CELE_Y11D7A.10 (Transposase), Caenorhabditis elegans

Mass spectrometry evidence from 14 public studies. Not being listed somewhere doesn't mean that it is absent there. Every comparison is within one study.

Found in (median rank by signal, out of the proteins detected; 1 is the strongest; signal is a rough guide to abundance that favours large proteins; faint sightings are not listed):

whole body [#1500 of 5100 (4 studies, 970 to 3300)]
larva [#1500 of 3300 (1 study)]
intestine [#1200 of 2100 (1 study)]
gonad [#1500 of 2500 (1 study)]
whole organism [#1900 of 3500 (3 studies, 520 to 2000)]
dauer larva [#1800 of 3100 (1 study)]
young adult [#3200 of 4900 (1 study)]
whole animal [#4000 of 6000 (1 study)]

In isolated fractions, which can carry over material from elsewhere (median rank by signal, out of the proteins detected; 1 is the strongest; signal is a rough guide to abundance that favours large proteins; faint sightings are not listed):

whole animal, polysomes [#820 of 2900 (1 study)]

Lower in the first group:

added Sip1 vs no added chaperone [soluble fraction of lysate from non-synchronized hsp-17 deletion Caenorhabditis elegans heated at 37 °C]: 1.5× (n=4)
ptl-1(ok621) knockout vs wild type [whole adult Caenorhabditis elegans worms at day 2]: 1.9× (n=3)

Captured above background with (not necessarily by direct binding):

TurboID::NPP-14 pull-down vs TurboID::PIE-1 3'UTR control [TurboID proximity-labelling pull-downs from adult Caenorhabditis elegans]: 5× (n=3)